## Lin7a (Protein lin-7 homolog A) in Mus musculus

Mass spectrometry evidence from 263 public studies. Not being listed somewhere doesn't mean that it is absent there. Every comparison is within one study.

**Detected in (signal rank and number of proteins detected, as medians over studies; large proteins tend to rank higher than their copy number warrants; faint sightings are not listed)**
cerebellum [rank 440 of 3500 (12 studies, middle half 340 to 520)]
hippocampal neurons [rank 700 of 8000 (1 study)]
forebrain excitatory neurons [rank 550 of 4700 (1 study)]
frontal cortex [rank 540 of 4200 (3 studies, 500 to 2100)]
cerebral microvessels [rank 410 of 2300 (1 study)]
Purkinje cells [rank 450 of 2600 (1 study)]
motor cortex [rank 410 of 2100 (1 study)]
retina [rank 610 of 4400 (13 studies, middle half 370 to 980)]
cerebral cortex [rank 700 of 4500 (15 studies, middle half 460 to 1300)]
brainstem [rank 740 of 5000 (2 studies, 690 to 780)]
striatum [rank 720 of 4700 (11 studies, middle half 630 to 990)]
hepatocytes [rank 910 of 6600 (3 studies, 640 to 3700)]
neural retina [rank 950 of 6200 (2 studies, 910 to 1000)]
cortex [rank 720 of 3400 (4 studies, 400 to 1200)]
medial prefrontal cortex [rank 610 of 2400 (1 study)]
cultured hippocampal neurons [rank 870 of 4400 (1 study)]
olfactory bulb [rank 810 of 3600 (3 studies, 460 to 1400)]
corpus callosum [rank 960 of 5100 (2 studies, 650 to 1300)]
quadriceps muscle [rank 780 of 3100 (1 study)]
hippocampus [rank 1000 of 4200 (43 studies, middle half 580 to 1300)]
neuroblastoma tumor [rank 1400 of 8200 (2 studies, 1200 to 1600)]
brain [rank 1100 of 4700 (44 studies, middle half 570 to 1700)]
midbrain [rank 1300 of 5100 (1 study)]
nucleus accumbens [rank 730 of 1700 (4 studies, 680 to 1100)]
mixed forebrain culture [rank 1100 of 3300 (1 study)]
hypothalamus [rank 1200 of 3900 (9 studies, middle half 800 to 1300)]
kidney tubules [rank 1500 of 6100 (2 studies, 1200 to 1800)]
thalamus [rank 1400 of 5200 (2 studies, 800 to 2000)]
caudate putamen [rank 760 of 1500 (1 study)]
medial forebrain bundle [rank 780 of 1500 (1 study)]
prefrontal cortex [rank 1600 of 5600 (4 studies, 590 to 1900)]
extensor digitorum longus muscle [rank 890 of 1600 (1 study)]
flexor digitorum brevis muscle [rank 910 of 1700 (1 study)]
colon (Mus musculus with Citrobacter rodentium) [rank 1600 of 4700 (1 study)]
ventral mesencephalon [rank 890 of 1500 (1 study)]
primary hepatocytes [rank 1800 of 4900 (2 studies, 1400 to 2300)]
liver [rank 2000 of 5300 (59 studies, middle half 1600 to 2600)]
colon [rank 2800 of 9400 (2 studies)]
dentate gyrus granule cell layer [rank 1800 of 3700 (1 study)]
ventral tegmental area [rank 1700 of 3200 (1 study)]
cortical neurons [rank 2400 of 6000 (5 studies, 1600 to 3300)]
spinal cord [rank 1900 of 3400 (4 studies, 700 to 3300)]
primary neurons [rank 3200 of 9200 (1 study)]
skeletal muscle [rank 2600 of 5900 (2 studies, 2100 to 3100)]
NIH-3T3 cells [rank 2600 of 5700 (1 study)]
microglia [rank 2800 of 6100 (4 studies, 1400 to 3200)]
forebrain [rank 2500 of 4700 (2 studies, 400 to 4600)]
testis [rank 3400 of 8400 (3 studies, 3100 to 4000)]
cortico-hippocampal neurons [rank 2300 of 3800 (1 study)]
hippocampal CA pyramidal cell layer [rank 2300 of 3800 (1 study)]
circle of Willis [rank 2500 of 4000 (1 study)]
kidney [rank 3200 of 6300 (8 studies, middle half 2000 to 3700)]
astrocytes [rank 3400 of 6200 (1 study)]
subcutaneous adipose tissue [rank 3600 of 6200 (2 studies, 1500 to 5700)]
visceral adipose tissue [rank 3800 of 6300 (2 studies, 1700 to 6000)]
brown adipose tissue [rank 4800 of 7000 (2 studies, 4100 to 5400)]

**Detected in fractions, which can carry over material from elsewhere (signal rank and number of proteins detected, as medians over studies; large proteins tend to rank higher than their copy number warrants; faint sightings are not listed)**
retina, membranes [rank 170 of 4200 (1 study)]
cerebral cortex, synaptic membranes [rank 260 of 1100 (1 study)]
cerebral cortex, synaptosomes [rank 740 of 8100 (1 study)]
hippocampus, synaptosomes [rank 590 of 4000 (4 studies, 250 to 1100)]
cerebellum, synaptic membranes [rank 580 of 3000 (1 study)]
synaptosomes [rank 510 of 2300 (2 studies, 470 to 560)]
striatum, synaptic membranes [rank 530 of 2400 (1 study)]
striatum synaptosomes, synaptosomes [rank 570 of 2500 (1 study)]
striatum, synaptosomes [rank 1000 of 7800 (1 study)]
brain, extracellular vesicles [rank 620 of 2900 (2 studies, 310 to 930)]
brain, synaptosomes [rank 530 of 1800 (1 study)]
brain and spinal cord, myelin [rank 850 of 4400 (1 study)]
frontal cortex, synaptosomes [rank 710 of 2800 (1 study)]
liver, nuclear extract [rank 1100 of 6500 (1 study)]
brain, membranes [rank 940 of 4000 (2 studies, 900 to 980)]
inferior colliculus, synaptosome-enriched P2 fraction [rank 1100 of 4700 (1 study)]
hippocampus, cytosol [rank 1500 of 7800 (1 study)]
cortical neuron soma, soma [rank 1300 of 5800 (1 study)]
cerebral cortex, cytosol [rank 1600 of 8200 (1 study)]
cerebral cortex, synaptoneurosomes [rank 1300 of 5500 (2 studies, 510 to 2200)]
liver, cytoplasm [rank 1800 of 6600 (1 study)]
kidney, nuclear extract [rank 2000 of 7200 (1 study)]
brain microvessels, microvascular fragments [rank 2300 of 9100 (1 study)]

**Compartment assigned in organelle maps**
plasma membrane [liver]

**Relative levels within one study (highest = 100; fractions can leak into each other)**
brain 100, liver 38, kidney 36
brain 100, liver 33, kidney 20
brain 100, liver 22, kidney 11, large intestine 6
cerebellum 100, frontal cortex 68, olfactory bulb 64, hippocampus 47, down to tectum 38

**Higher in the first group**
4 weeks vs 1 week of age [brain of C57BL/6J mice]: 3.6x (n=9)
4 weeks vs 1 week of age [liver of C57BL/6J mice]: 1.5x (n=10)
p62 T352A knock-in vs p62 wild type, both with hepatocyte Atg7 knockout [cytoplasmic fraction of livers from 3-month-old C57BL/6 mice]: 2.1x

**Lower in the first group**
DEN-induced tumor vs saline-treated liver [mitochondria isolated from liver of adult C3H/HeJ mice]: 2.9x (n=8)
DEN-induced tumor vs nontumor tissue of DEN-treated mice [mitochondria isolated from liver of adult C3H/HeJ mice]: 2.2x (n=9)
CCl4 vs olive oil control [liver of male C57BL/6 mice]: 1.3x (n=3)
hepatocyte Tsc1 knockout with RagA GTP vs wild type [livers of adult female mice after 24 h fasting]: 1.4x (n=4)
hepatocyte-specific Atg7 knockout vs control [cytoplasmic fraction of livers from 3-month-old C57BL/6 mice]: 2.5x
Mfn2 knockout vs control, at 8 weeks [YFP-high sorted Purkinje neurons of mice]: 1.6x (n=3)

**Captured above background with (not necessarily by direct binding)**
light irradiation (100 mA) vs no light [biotin-labeled proteins enriched from mouse cerebellum after in vivo photo-proximity labeling with GRID2 nanobody Nb381-DBF and labeling reagent 2]: 2.8x (n=2)
APEX2 labeling vs APEX2-negative control [streptavidin pull-downs from ventral midbrain of adult mice with APEX2 expressed in dopaminergic neurons]: 3.7x (n=4)

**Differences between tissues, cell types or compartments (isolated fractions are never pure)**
brain capillary fraction vs whole brain lysate [Mus musculus]: 5.2x lower (n=4)
isolated brain endothelial cells vs full brain tissue [Mus musculus]: 5.7x lower (n=4)
cerebellum vs hippocampus, males [Mus musculus synaptic membranes]: 5.3x higher (n=4)
cranial vs spinal motor neurons, both untreated at 0 h [Mus musculus]: 1.9x lower (n=2)
kidney vs brain [Mus musculus]: 2.8x lower (n=2)
kidney vs brain [Mus musculus]: 5x lower (n=2)
kidney vs liver, ZT4 [Mus musculus nuclear extract]: 2.2x lower (n=3)
kidney vs liver, ZT7 [Mus musculus nuclear extract]: 3.2x lower (n=3)
kidney vs liver, ZT10 [Mus musculus nuclear extract]: 2.4x lower (n=3)
liver vs brain [Mus musculus]: 2.6x lower (n=2)
liver vs brain [Mus musculus]: 3.1x lower (n=2)
lung vs liver, ZT10 [Mus musculus nuclear extract]: quantified only in Liver ZT10 (n=3)